## mss116 (ATP-dependent RNA helicase mss116, mitochondrial), Schizosaccharomyces pombe [O13622]

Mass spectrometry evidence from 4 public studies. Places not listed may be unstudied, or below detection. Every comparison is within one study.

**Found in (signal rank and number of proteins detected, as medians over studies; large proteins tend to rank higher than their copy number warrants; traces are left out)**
cultured cells [#1300 of 3000 (2 studies, 960 to 1600)]

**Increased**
thiamine (3 h, slp1 repression) vs no thiamine (3 h), in fission yeast p41-nmt1:slp1 cells grown in EMM: 1.5x (n=4)
thiamine (4 h, slp1 repression) vs 0 h, in fission yeast p41-nmt1:slp1 cells grown in EMM: 1.5x (n=4)
thiamine (5 h, slp1 repression) vs 0 h, in fission yeast p41-nmt1:slp1 cells grown in EMM: 1.6x (n=4)
thiamine (6 h, slp1 repression) vs 0 h, in fission yeast p41-nmt1:slp1 cells grown in EMM: 1.7x (n=4)

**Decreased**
phosphate-free medium for 8 h vs before starvation, in Schizosaccharomyces pombe whole-cell lysates: 1.6x
phosphate-free medium for 12 h vs before starvation, in Schizosaccharomyces pombe whole-cell lysates: 1.7x
phosphate-free medium for 24 h vs before starvation, in Schizosaccharomyces pombe whole-cell lysates: 1.8x

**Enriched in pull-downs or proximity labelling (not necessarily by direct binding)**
Hap2-GFP pull-down vs untagged control, in anti-GFP pull-downs from fission yeast cells: quantified only in Hap2-GFP bait (n=3)